## SPTBN1 Spectrin beta chain, non-erythrocytic 1 in Homo sapiens [Q01082] (entries 1 to 272 of 1632)

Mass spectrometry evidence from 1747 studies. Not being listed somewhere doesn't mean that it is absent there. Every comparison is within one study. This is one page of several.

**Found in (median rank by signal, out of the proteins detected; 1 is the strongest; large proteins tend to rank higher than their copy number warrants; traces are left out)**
Hep3B2.1-7 cells | #2 of 6600 (1 study)
NALM-6 cells | #3 of 8100 (1 study)
T2 cells | #3 of 4700 (1 study)
LS180 cells | #9 of 11000 (1 study)
Huh7 cells (Homo sapiens with SARS coronavirus) | #7 of 6500 (1 study)
MEL202 R625G-DEG cells | #8 of 7900 (1 study)
testis | #9 of 5700 (1 study)
urothelial tumoroids | #8 of 3800 (1 study)
dorsolateral prefrontal cortex | #8 of 2800 (1 study)
iris | #8 of 2800 (1 study)
Huh7 cells (Homo sapiens with Severe acute respiratory syndrome coronavirus 2) | #12 of 5900 (2 studies, 8 to 16)
SW1710 cells | #8 of 2500 (1 study)
renal proximal tubular epithelial cells | #14 of 7500 (1 study)
renal proximal tubular epithelial cells (Homo sapiens with BK polyomavirus) | #14 of 7500 (1 study)
urothelial tumor cells | #10 of 3700 (1 study)
osteoblasts | #14 of 7100 (1 study)
SGBS preadipocytes | #9 of 2600 (1 study)
SNU-C5 cells (Homo sapiens with Escherichia coli) | #17 of 9100 (1 study)
HepAD38 cells | #12 of 4400 (1 study)
internal thoracic artery endothelial cells | #10 of 3000 (1 study)
NCM460 cells | #7 of 1300 (1 study)
prefrontal cortex | #8 of 1600 (3 studies, 2 to 23)
naive pluripotent stem cells | #13 of 4300 (1 study)
SNU-C5 cells | #19 of 8000 (1 study)
hippocampal graft (Homo sapiens with Mus musculus) | #19 of 7600 (1 study)
kidney tubulointerstitium | #18 of 6800 (1 study)
synovial membrane | #19 of 7000 (1 study)
HK-2 cells (Homo sapiens with Severe acute respiratory syndrome coronavirus 2) | #15 of 4300 (1 study)
iPSC-derived neuronal cells | #20 of 7600 (1 study)
iPSC-derived neural cells | #21 of 8300 (1 study)
A549-hACE2 cells (Homo sapiens with Severe acute respiratory syndrome coronavirus 2) | #19 of 6700 (1 study)
LM2 cells | #20 of 7400 (1 study)
HCCLM3 cells | #18 of 5800 (1 study)
LS1034 cells | #21 of 7900 (1 study)
kidney tubular epithelial cells | #23 of 9200 (1 study)
GP2d cells | #19 of 6200 (1 study)
iPSC-derived retinal pigment epithelium | #21 of 7600 (1 study)
urothelial cells (Homo sapiens with BK polyomavirus) | #21 of 7500 (1 study)
urothelial cells | #21 of 7500 (1 study)
A549-hACE2 cells | #20 of 6700 (1 study)
NCI-H929 cells | #24 of 8500 (1 study)
UPMM3 cells | #15 of 3200 (1 study)
retinal pigment epithelium | #23 of 7100 (1 study)
valve interstitial cells | #24 of 7600 (1 study)
CHME3 cells | #17 of 3800 (1 study)
mesangial cells | #23 of 6800 (1 study)
KM12L4a cells | #21 of 5600 (1 study)
stem cell-derived cerebral organoids | #21 of 5600 (1 study)
1321N1 cells | #30 of 11000 (1 study)
HFFF-TERT fibroblasts | #24 of 6900 (2 studies, 23 to 25)
lentoid bodies | #27 of 8700 (1 study)
Huh7 cells (Homo sapiens with MERS coronavirus) | #24 of 6900 (1 study)
OCI-Ly1 cells | #26 of 7900 (1 study)
lymphoblastoid cells | #18 of 3600 (2 studies, 18 to 19)
osteosarcoma cells | #26 of 7100 (1 study)
ABC-1 cells | #18 of 3300 (1 study)
Hs 578T cells | #24 of 5600 (2 studies, 19 to 28)
fibroblasts (Homo sapiens with Human betaherpesvirus 5) | #26 of 6900 (1 study)
HFFF-TERT fibroblasts (Homo sapiens with Vaccinia virus) | #26 of 6900 (2 studies, 26 to 27)
fibroblasts (Homo sapiens with Murine respirovirus) | #28 of 7300 (1 study)
cortical organoids | #23 of 4800 (5 studies, 6 to 360)
meningioma | #11 of 1100 (3 studies, 9 to 100)
Caco-2 cells (Homo sapiens with Severe acute respiratory syndrome coronavirus 2) | #24 of 5100 (4 studies, 9 to 51)
craniopharyngioma | #21 of 3600 (1 study)
SU.86.86 cells | #32 of 7900 (1 study)
A549 cells (Homo sapiens with Simian adenovirus Y25 with Severe acute respiratory syndrome coronavirus 2) | #29 of 6400 (1 study)
iPS cells | #21 of 3400 (5 studies, 18 to 960)
UPMM2 cells | #20 of 3000 (1 study)
NCI-H1568 cells | #31 of 7200 (1 study)
GSC456 glioblastoma stem cells | #31 of 7000 (1 study)
OKF6/TERT1 cells | #24 of 4100 (1 study)
A549 cells (Homo sapiens with Human adenovirus C serotype 5) | #28 of 5600 (1 study)
AC16 cells (Homo sapiens with Severe acute respiratory syndrome coronavirus 2) | #25 of 4400 (1 study)
K029A cells | #32 of 6600 (1 study)
JJN-3 cells | #37 of 8400 (1 study)
KBM-7 cells | #35 of 7500 (1 study)
giant cell tumor of bone cells | #34 of 7000 (1 study)
HCA2 fibroblasts | #18 of 2000 (1 study)
glioblastoma tumor | #23 of 3100 (1 study)
SK-N-SH cells (Homo sapiens with Severe acute respiratory syndrome coronavirus 2) | #28 of 4600 (1 study)
astrocytes (Homo sapiens with Human immunodeficiency virus 1 with Severe acute respiratory syndrome coronavirus 2) | #31 of 5600 (1 study)
N/TERT-1 keratinocytes | #35 of 6900 (1 study)
embryoid bodies | #36 of 7200 (1 study)
pancreatic neuroendocrine neoplasm | #36 of 7000 (1 study)
naive T cells | #32 of 5400 (1 study)
RC-K8 cells | #39 of 7800 (1 study)
astrocytes (Homo sapiens with Severe acute respiratory syndrome coronavirus 2) | #35 of 5600 (1 study)
C-28/I2 cells | #29 of 3800 (1 study)
luminal progenitor cells | #36 of 5800 (1 study)
tubulointerstitium | #17 of 1300 (1 study)
ERα-CALUX cells | #33 of 4700 (1 study)
liver spheroids | #30 of 3700 (2 studies, 13 to 46)
iPSC-derived cardioids | #33 of 4600 (1 study)
MCF7 and T47D cells | #42 of 7400 (1 study)
HFFF-TERT fibroblasts (Homo sapiens with Human betaherpesvirus 5) | #41 of 7000 (2 studies, 29 to 53)
MRC-5 cells (Homo sapiens with Simian adenovirus Y25 with Severe acute respiratory syndrome coronavirus 2) | #38 of 5900 (1 study)
pancreatic duct-like organoids | #36 of 5200 (2 studies, 17 to 54)
low-grade serous ovarian cancer cells | #29 of 3400 (1 study)
liver sinusoidal endothelial cells | #42 of 6800 (1 study)
MOLT-4 cells | #38 of 5600 (2 studies, 32 to 44)
glomerulus | #21 of 1600 (6 studies, 13 to 120)
A-498 cells | #38 of 5300 (2 studies, 15 to 61)
myospheres | #26 of 2500 (1 study)
ovarian clear cell carcinoma cells | #41 of 6100 (1 study)
HLE-B3 cells | #37 of 4600 (1 study)
SW480 and SW620 cells | #33 of 3700 (1 study)
olfactory bulb | #30 of 3000 (2 studies, 12 to 49)
C3A cells | #33 of 3400 (1 study)
TIG-3 cells | #46 of 6700 (1 study)
iPSC-derived astrocytes (Homo sapiens with JC polyomavirus) | #49 of 7600 (1 study)
adipose tissue mast cells | #31 of 3000 (1 study)
1BR3-hTERT cells | #49 of 7400 (1 study)
VM-Cub-1 cells | #28 of 2400 (1 study)
MDA-MB-231-LM2 cells | #43 of 5600 (1 study)
enteroids | #46 of 6300 (1 study)
HaCaT cells (Homo sapiens with Human alphaherpesvirus 1) | #44 of 5800 (1 study)
liver microtissues | #21 of 1300 (1 study)
differentiated neural progenitor cells | #45 of 5900 (1 study)
fibroblasts (Homo sapiens with human cytomegalovirus) | #48 of 6600 (1 study)
frontal cortex | #35 of 3500 (6 studies, 7 to 150)
HFFF-TERT fibroblasts (Homo sapiens with human cytomegalovirus) | #45 of 5800 (1 study)
lung airway cells | #23 of 1500 (1 study)
HFFF2 cells | #49 of 6700 (1 study)
visceral adipose tissue | #29 of 2300 (3 studies, 28 to 79)
TT cells | #55 of 8100 (1 study)
dermal lymphatic endothelial cells | #42 of 4600 (1 study)
meibomian gland carcinoma cells | #38 of 3800 (1 study)
KYSE-270 cells | #57 of 8300 (1 study)
SNU-423 cells | #51 of 6600 (1 study)
midbrain organoids | #42 of 4400 (2 studies, 31 to 52)
RERF-LC-KJ cells | #36 of 3300 (1 study)
pericytes (Homo sapiens with Human immunodeficiency virus 1 with Severe acute respiratory syndrome coronavirus 2) | #51 of 6500 (1 study)
low-grade serous ovarian carcinoma cell lines | #47 of 5500 (1 study)
adipocytes | #40 of 3700 (2 studies, 12 to 68)
CCRF-CEM cells | #41 of 3600 (1 study)
Tig120 fibroblasts | #40 of 3500 (1 study)
pericytes (Homo sapiens with Severe acute respiratory syndrome coronavirus 2) | #55 of 6500 (1 study)
stem cell-derived cardiomyocyte aggregates | #43 of 4000 (1 study)
bladder cancer cell lines | #48 of 4900 (1 study)
KMS-34 cells | #47 of 4700 (1 study)
hepatic stellate cells | #56 of 6400 (1 study)
bone marrow-derived mesenchymal stromal cells | #18 of 650 (1 study)
SKOV3-IP1 cells | #56 of 6300 (1 study)
SUIT-2.028 cells | #30 of 1700 (1 study)
CD4+CCR6+ T cells | #51 of 5000 (1 study)
HFFF2 cells (Homo sapiens with Human betaherpesvirus 5) | #60 of 6800 (1 study)
bronchial epithelial cells (Homo sapiens with Severe acute respiratory syndrome coronavirus 2) | #54 of 5400 (1 study)
A549 cells (Homo sapiens with Severe acute respiratory syndrome coronavirus 2) | #47 of 4100 (4 studies, 15 to 390)
proximal tubular epithelial cells | #59 of 6400 (1 study)
Patu-T cells | #39 of 2800 (1 study)
cerebral cortex | #50 of 4600 (6 studies, 5 to 110)
pericytes | #60 of 6500 (1 study)
D283 Med cells | #73 of 9600 (1 study)
lymph node perfusate | #29 of 1500 (1 study)
dermis | #36 of 2300 (3 studies, 23 to 250)
PEER cells | #44 of 3400 (1 study)
BxPC-3 cells | #44 of 3300 (3 studies, 44 to 110)
pleura | #57 of 5500 (1 study)
hippocampus | #50 of 4100 (4 studies, 5 to 120)
JeKo-1 cells | #58 of 5500 (1 study)
bronchial epithelial cells (Homo sapiens with Severe acute respiratory syndrome-related coronavirus) | #58 of 5400 (1 study)
WM239A cells | #67 of 7200 (1 study)
left atrial appendage | #37 of 2200 (1 study)
kidney tubules | #56 of 5000 (1 study)
placenta barrier model | #68 of 7000 (1 study)
cancer cell lines | #68 of 6900 (2 studies, 49 to 88)
MDA-MB-468 cells | #62 of 5600 (5 studies, 43 to 360)
memory T cells | #62 of 5500 (1 study)
breast cell lines | #41 of 2300 (1 study)
tumor | #67 of 6200 (1 study)
gastric cancer cell lines | #74 of 7500 (1 study)
WI-38 cells | #43 of 2500 (1 study)
VL-17A cells | #67 of 6100 (1 study)
P12-ICHIKAWA cells | #51 of 3300 (1 study)
SW1990 cells | #74 of 7000 (1 study)
293T cells (Homo sapiens with Severe acute respiratory syndrome coronavirus 2) | #77 of 7600 (1 study)
SF188 cells | #47 of 2800 (1 study)
iPSC-derived myoblasts | #68 of 5700 (1 study)
A549 cells (Homo sapiens with Influenza A virus) | #76 of 7100 (4 studies, 46 to 430)
HBLAK cells | #45 of 2400 (1 study)
intestinal epithelial cell monolayers | #68 of 5500 (1 study)
UPMD2 cells | #52 of 3200 (1 study)
hTERT RPE-1 cells | #79 of 7100 (3 studies, 20 to 340)
Panc 10.05 cells | #70 of 5500 (1 study)
cerebellum | #58 of 3700 (5 studies, 4 to 170)
colon mucosa | #58 of 3700 (4 studies, 50 to 110)
embryonic stem cells | #81 of 7100 (6 studies, 22 to 810)
coronary artery smooth muscle cells | #58 of 3600 (2 studies, 53 to 63)
AsPC-1 cells | #61 of 4000 (3 studies, 55 to 66)
exocrine pancreas parenchyma | #48 of 2500 (1 study)
NUGC cells | #46 of 2200 (1 study)
Calu-3 cells (Homo sapiens with Severe acute respiratory syndrome coronavirus 2) | #84 of 7400 (4 studies, 9 to 290)
conventional CD4+ T cells | #54 of 3000 (1 study)
iPSC-derived cardiac cells | #82 of 6800 (1 study)
92-1 cells | #54 of 2900 (1 study)
ReN-derived astrocytes | #48 of 2300 (1 study)
Ewing sarcoma xenograft tumors (Homo sapiens with Mus musculus) | #75 of 5600 (1 study)
SK-MEL-28 cells | #85 of 7000 (2 studies, 27 to 140)
podocytes | #53 of 2700 (2 studies, 41 to 65)
A549 cells (Homo sapiens with Influenza B virus) | #75 of 5300 (1 study)
NUGC-4 cells | #50 of 2300 (1 study)
temporal cortex | #72 of 4800 (2 studies, 58 to 87)
CD3+ T cells | #60 of 3100 (1 study)
low-density neutrophils | #62 of 3200 (1 study)
bone marrow mesenchymal stem cells | #69 of 4000 (3 studies, 25 to 620)
RD cells (Homo sapiens with Enterovirus A71) | #56 of 2600 (1 study)
PNT1A cells | #80 of 5300 (1 study)
Huh7 cells | #92 of 6900 (13 studies, middle half 17 to 300)
mesenchymal stem cells | #77 of 4800 (4 studies, 53 to 500)
umbilical cord blood | #52 of 2200 (1 study)
SK-N-SH cells | #64 of 3300 (1 study)
glomeruli | #39 of 1200 (4 studies, 13 to 130)
SD-1 cells | #86 of 5700 (1 study)
RPTEC/TERT1 cells | #66 of 3300 (2 studies, 60 to 73)
bone marrow stromal stem cells | #70 of 3700 (1 study)
substantia nigra | #66 of 3200 (4 studies, 5 to 180)
metastatic tumor | #53 of 2100 (1 study)
pancreatic ductal adenocarcinoma xenograft (Homo sapiens with Mus musculus) | #62 of 2800 (1 study)
A673 cells | #92 of 5900 (2 studies, 77 to 110)
ECRF24 cells | #70 of 3300 (1 study)
white matter | #54 of 2000 (6 studies, 4 to 140)
HFE145 cells | #60 of 2400 (1 study)
alveoli | #46 of 1400 (1 study)
ileum | #74 of 3500 (1 study)
spleen | #71 of 3200 (1 study)
glioblastoma stem cells | #68 of 2900 (2 studies, 42 to 94)
motor cortex | #70 of 3000 (1 study)
LOUCY cells | #77 of 3600 (1 study)
skin mast cells | #69 of 2900 (1 study)
pancreatic tumor epithelium | #72 of 3200 (1 study)
ACHN cells | #75 of 3400 (1 study)
CD8+ CAR-T cells | #100 of 6400 (1 study)
testicular peritubular cells | #44 of 1200 (1 study)
SK-OV-3 cells | #81 of 3900 (5 studies, 50 to 480)
MD55A3 cells | #110 of 7700 (1 study)
A549 cells | #100 of 6200 (33 studies, middle half 42 to 390)
HBEC3-KT cells | #90 of 4600 (1 study)
U2OS cells | #96 of 5200 (18 studies, middle half 26 to 590)
UMRC-2 cells | #65 of 2400 (1 study)
COR-L24 cells | #120 of 8500 (1 study)
Purkinje cells | #78 of 3400 (1 study)
brain microvascular endothelial cells | #94 of 4900 (5 studies, 80 to 620)
pluripotent stem cell-derived neurons | #86 of 4100 (1 study)
PC-3 cells | #98 of 5200 (11 studies, middle half 47 to 500)
small airway | #70 of 2600 (1 study)
KG-1a cells | #110 of 6000 (1 study)
nasal epithelium ALI culture | #90 of 4300 (1 study)
right atrium | #100 of 5200 (2 studies, 25 to 170)
HUVEC-CS cells | #110 of 5900 (1 study)
SK-N-SH cells (Homo sapiens with Japanese encephalitis virus) | #78 of 3200 (1 study)
451Lu cells | #87 of 4000 (1 study)
medulloblastoma | #120 of 7700 (2 studies, 61 to 180)
mitral valve | #60 of 1900 (2 studies, 12 to 110)
CD4+ CAR-T cells | #100 of 5100 (1 study)
honeycomb cyst airway | #84 of 3500 (1 study)
lung tumor | #98 of 4700 (5 studies, 20 to 590)
1411H cells | #65 of 2100 (1 study)
brainstem | #91 of 4000 (1 study)
synovial fibroblasts | #92 of 4100 (2 studies, 26 to 160)
SK-N-SH cells (Homo sapiens with West Nile virus) | #82 of 3200 (1 study)
mammary epithelial and breast cancer cell lines | #95 of 4300 (1 study)
brown adipocytes | #82 of 3100 (1 study)
N/TERT keratinocytes | #100 of 4700 (1 study)
Expi293F cells | #87 of 3400 (1 study)
activated CD4+ T cells | #88 of 3400 (1 study)
DKFZ-BT66 cells | #110 of 5700 (1 study)
GAMG cells | #130 of 7000 (2 studies, 110 to 150)
MDA-MB-231 cells | #98 of 4100 (40 studies, middle half 42 to 380)
DKFZ-BT40 cells | #110 of 5600 (1 study)
peripheral blood mononuclear cells | #120 of 5900 (5 studies, 11 to 910)
RS4;11 cells | #120 of 5800 (1 study)
ovarian carcinoma | #100 of 4400 (1 study)